# pip – Proline iminopeptidase in Clostridioides difficile

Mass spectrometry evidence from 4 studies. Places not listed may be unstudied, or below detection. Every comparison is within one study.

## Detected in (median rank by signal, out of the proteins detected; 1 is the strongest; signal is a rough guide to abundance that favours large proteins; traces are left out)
- cultured cells — no. 210 of 1600 (3 studies, 190 to 340)
- spores — no. 340 of 1100 (1 study)
- cultured cells (Clostridioides difficile with Agathobacter rectalis) — no. 600 of 1700 (1 study)

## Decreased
- Clostridioides difficile 630 grown anaerobically in mGAM medium; co-culture with Agathobacter rectalis vs mono-culture: 2.2x (n=4)